== ENO2 (Enolase 2) in Saccharomyces cerevisiae [P00925] ==

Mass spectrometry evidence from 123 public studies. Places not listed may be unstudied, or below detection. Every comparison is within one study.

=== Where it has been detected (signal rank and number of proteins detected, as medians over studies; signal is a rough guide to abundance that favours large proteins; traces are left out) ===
cultured cells	#4 of 2500 (98 studies, middle half 2 to 8)
meiotic cells	#5 of 2600 (1 study)
colonies	#7 of 2500 (1 study)

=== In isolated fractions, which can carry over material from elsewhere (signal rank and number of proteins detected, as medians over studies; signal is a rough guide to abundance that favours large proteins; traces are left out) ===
cultured cells, nucleus	#2 of 3400 (2 studies, 2 to 3)
cultured cells, soluble fraction	#2 of 2200 (4 studies, 1 to 4)
cultured cells, cytosol	#3 of 2600 (1 study)
cultured cells, 6,000 g pellet	#5 of 4000 (1 study)
cultured cells, 3,000 g pellet	#6 of 3900 (1 study)
cultured cells, 1,000 g pellet	#7 of 3900 (1 study)
cultured cells, 12,000 g pellet	#7 of 3600 (1 study)
cultured cells, insoluble fraction	#7 of 3000 (2 studies, 3 to 11)
cultured cells, chromatin	#9 of 4300 (2 studies, 5 to 13)
cultured cells, vacuoles	#6 of 1600 (4 studies, 3 to 14)
cultured cells, monosome fraction F1	#8 of 1000 (1 study)
cultured cells, polysome fraction F2 (disomes)	#11 of 920 (1 study)
cultured cells, 24,000 g pellet	#31 of 3400 (1 study)
cultured cells, polysome fraction F3	#22 of 840 (1 study)
cultured cells, heavy polysome fraction F5	#22 of 680 (1 study)
cultured cells, polysome fraction F4	#33 of 810 (1 study)
cultured cells, ribosomes	#69 of 1900 (1 study)
cultured cells, vacuolar membrane	#100 of 2600 (1 study)
cultured cells, mitochondria	#110 of 2800 (5 studies, 41 to 340)
cultured cells, 78,000 g pellet	#120 of 2800 (1 study)
cultured cells, pellet fraction (high molecular weight complexes)	#93 of 830 (1 study)
cultured cells, size-exclusion fraction 5 (high molecular weight)	#140 of 610 (1 study)
cultured cells, size-exclusion fraction 6 (high molecular weight)	#160 of 580 (1 study)

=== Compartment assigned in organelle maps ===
cytosol	yeast cells

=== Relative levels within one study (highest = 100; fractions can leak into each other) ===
fractions of cultured cells: whole 100, crude membranes 13, carbonate-washed membranes 11, ER membranes, Rtn1 immunoisolation 7
fractions of cultured cells: 50 kDa filter retentate 100, 100 kDa filter retentate 96, 30 kDa filter retentate 20
fractions of cultured cells: cytosol 100, 3,000 g pellet 32, 1,000 g pellet 28, 6,000 g pellet 26, down to 78,000 g pellet 8

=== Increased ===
Saccharomyces cerevisiae yeast cells in beer fermentation | 24 h vs start of fermentation | 2.2× (n=2)
Saccharomyces cerevisiae cells | 42 °C for 60 min vs 25 °C, Hsf1-depleted Msn2/4-deleted cells | 1.9× (n=3)
Saccharomyces cerevisiae cells | 37 °C for 60 min vs 25 °C, Hsf1-depleted Msn2/4-deleted cells | 1.7× (n=3)
Saccharomyces cerevisiae cells | Hsf1 depletion with Msn2/Msn4 deletion vs wild type, at 37 °C for 60 min | 1.8× (n=3)
Saccharomyces cerevisiae anchor-away strain cells | 42 °C for 30 min vs 25 °C, Hsf1-depleted Msn2/4-deleted cells | 1.6× (n=3)
clarified lysate of Saccharomyces cerevisiae BY4742 cells from log-phase culture | desiccated and rehydrated soluble fraction vs total lysate | 2× (n=3)
haploid Saccharomyces cerevisiae cells grown in SCD medium | prior heat shock vs no heat shock, 1 h glucose starvation | 1.5× (n=4)
mitochondria isolated from Saccharomyces cerevisiae YPH499 cells | 37 °C vs 23 °C in wild type | 1.8× (n=4)

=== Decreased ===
Saccharomyces cerevisiae cells | ethanol vs glucose as carbon source, wild type | 2.4× (n=4)
whole cells of Saccharomyces cerevisiae strain BY4741 | oleate vs glucose as carbon source | 1.5× (n=4)

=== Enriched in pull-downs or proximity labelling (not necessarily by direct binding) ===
anti-HA pull-downs from Saccharomyces cerevisiae cell lysates | HA-PUB1 mutant N pull-down vs background control pull-down | 2.6× (n=5)
anti-YFP pull-downs from yeast cells expressing YFP-tagged 1POK vs anti-YFP pull-downs from yeast cells expressing YFP alone | YFP-1POK wild-type pull-down vs YFP alone | quantified only in 1POK wild-type (n=2)

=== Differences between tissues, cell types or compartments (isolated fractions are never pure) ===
high-speed sedimentation fractions of cross-linked lysate of Saccharomyces cerevisiae cells expressing Myc-tagged Tpk3 | pellet vs supernatant fraction, unstressed | 8× lower (n=3)
Saccharomyces cerevisiae cells expressing Elo3 bait grown in SCD complete medium | Elo3-isolated ER membranes vs whole cell lysate | 5.7× lower (n=3)
Saccharomyces cerevisiae cells expressing Rtn1 bait grown in SCD complete medium | Rtn1-isolated ER membranes vs whole cell lysate | 6.3× lower (n=3)

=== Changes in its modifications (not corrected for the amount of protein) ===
S138 phosphorylation (P00925): Saccharomyces cerevisiae wild-type cells grown in synthetic dextrose complete medium | nitrogen starvation vs exponential growth, wild type | 1.6× higher (n=6)
S33 phosphorylation (P00925): Saccharomyces cerevisiae wild-type cells grown in synthetic dextrose complete medium | nitrogen starvation vs exponential growth, wild type | 1.6× higher (n=6)
S55 phosphorylation (P00925): Saccharomyces cerevisiae BY4741 cells | starvation vs exponential growth | 4.5× higher (n=2)
T179 phosphorylation (P00925): Saccharomyces cerevisiae wild-type cells grown in synthetic dextrose complete medium | nitrogen starvation vs exponential growth, wild type | 1.6× higher (n=6)